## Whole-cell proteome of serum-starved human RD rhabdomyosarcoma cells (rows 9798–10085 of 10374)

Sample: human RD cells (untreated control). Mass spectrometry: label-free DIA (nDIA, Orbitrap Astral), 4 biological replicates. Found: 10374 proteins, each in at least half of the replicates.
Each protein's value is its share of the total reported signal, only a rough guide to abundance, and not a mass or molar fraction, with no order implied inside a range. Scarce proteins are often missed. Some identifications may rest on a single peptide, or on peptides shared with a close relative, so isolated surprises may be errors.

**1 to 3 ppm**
* ABCA1
* ABHD14A
* ABHD2
* ADAMTS2
* ADAMTSL4
* AFAP1L1
* AHI1
* ALPK1
* ANGEL1
* ANKRD2
* ANKRD44
* ANKS6
* ARHGAP4
* ARL16
* ARMCX4
* ATXN7
* B3GALT2
* B3GNT9
* BFAR
* BNC1
* BNC2
* BTBD7
* BTN3A1
* C3AR1
* CABLES2
* CAPN10
* CBARP
* CBY1
* CCDC126
* CCDC142
* CD274
* CDK15
* CDKL5
* CEFIP
* CEP170P1
* CEP68
* CEP85L
* CGRRF1
* CHSY3
* CISD3
* CLOCK
* CNNM1
* CNTNAP2
* COL9A2
* CPLANE1
* DCLK2
* DCLRE1C
* DLL1
* DNAAF9
* DSEL
* EEIG1
* EID2
* EIF2AK1
* EOLA1
* F2R
* FAM219A
* FAM219B
* FAM221A
* FBXL2
* FOXL2
* FSBP
* FUOM
* GLI4
* GPR137
* GPR155
* GPX3
* HECTD2
* HIVEP3
* HMGN3
* HMGXB3
* HPS1
* IFFO2
* IL10RB
* INTU
* JAG2
* JAZF1
* JOSD2
* KIAA0232
* KIAA1958
* KLF10
* KLHL17
* KMT5A
* LDLRAD3
* LIN7B
* LIPT1
* LRP11
* LSP1
* MAF
* MAFK
* MAGEL2
* MBD6
* MDFIC
* METTL4
* MFAP3
* MFSD11
* MKRN3
* MLF1
* MLLT10
* MOB3C
* MOSPD3
* MTHFD2L
* MYH13
* MYMX
* MYOM3
* NDFIP2
* NEMP2
* NIPA2
* NLGN4Y
* NPNT
* NPRL2
* ORAI2
* PALB2
* PAOX
* PARD6A
* PCDH17
* PCDH9
* PGF
* PHTF1
* PIGX
* PLK2
* PNMA8B
* POTEI
* PPM1K
* PPRC1
* PRELID3B
* PSEN2
* PSENEN
* PSTK
* PWP2
* RAB40B
* RASGRF2
* RBMXL2
* REEP6
* RGPD2
* RGS22
* RITA1
* RNF139
* RNF145
* RNF166
* RNF19A
* RRAD
* RSC1A1
* RTN4R
* RYBP
* SALL3
* SCARA3
* SCN5A
* SEMA3F
* SEMA6C
* SFMBT2
* SGIP1
* SHF
* SIM2
* SKIL
* SLC37A2
* SLC50A1
* SLC9B2
* SLCO4A1
* SLX4IP
* SNED1
* SOX4
* SPIN3
* SPOPL
* SPRED3
* SS18L1
* STAC3
* STIMATE
* STK36
* STK40
* STOML1
* STYXL2
* SYN2
* TCEAL9
* TCTN1
* TENT4A
* TMC7
* TMEFF1
* TMEM108
* TMEM183A
* TMEM35A
* TNIP2
* TNKS2
* TNXB
* TOB2
* TOGARAM1
* TPPP
* TRAF5
* TRAPPC14
* TRIM35
* TRIM8
* TRMT12
* TROAP
* TSPYL4
* TTLL5
* TTMP
* TULP4
* TXNRD3
* UBALD1
* UBALD2
* UHMK1
* USP27X
* USP31
* USP53
* VAMP1
* VCAM1
* WSB2
* XRCC2
* ZBTB20
* ZBTB24
* ZBTB45
* ZBTB47
* ZC3H12A
* ZFAND3
* ZFP3
* ZFPM2
* ZNF17
* ZNF174
* ZNF180
* ZNF202
* ZNF250
* ZNF264
* ZNF273
* ZNF275
* ZNF302
* ZNF304
* ZNF335
* ZNF354B
* ZNF45
* ZNF503
* ZNF529
* ZNF555
* ZNF557
* ZNF569
* ZNF585B
* ZNF600
* ZNF616
* ZNF623
* ZNF654
* ZNF709
* ZNF718
* ZNF724
* ZNF776
* ZNF780A
* ZNF836
* ZNF85
* ZSCAN22
* ZSCAN29
* ZSWIM3
* ZXDB

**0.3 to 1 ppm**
* AGXT
* ANKRD53
* ASPHD1
* BMAL1
* CENPW
* DCAF17
* DET1
* GUCD1
* HAPSTR1
* HELQ
* HIPK2
* INVS
* PCDH12
* PGBD1
* PMS2CL
* PPP1R3B
* PYURF
* RNF141
* RYR3
* S100A1
* SGMS2
* SHLD3
* SPIRE2
* SPOCK2
* SRSF12
* STARD13
* SYTL4
* TEF
* TSPAN5
* VEGFC
* ZBTB4
* ZDHHC8
* ZFP90
* ZKSCAN2
* ZNF219
* ZNF276
* ZNF32
* ZNF467
* ZUP1